EOGT (EGF domain specific O-linked N-acetylglucosamine transferase) in Chlorocebus sabaeus

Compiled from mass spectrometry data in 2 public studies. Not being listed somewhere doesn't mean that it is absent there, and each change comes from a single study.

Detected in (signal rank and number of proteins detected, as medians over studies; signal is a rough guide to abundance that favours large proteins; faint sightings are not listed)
Vero E6 cells (Chlorocebus sabaeus with Severe acute respiratory syndrome coronavirus 2)	no. 2100 of 6100 (1 study)
Vero E6 cells	no. 2200 of 6100 (1 study)
COS-7 cells	no. 4300 of 7900 (1 study)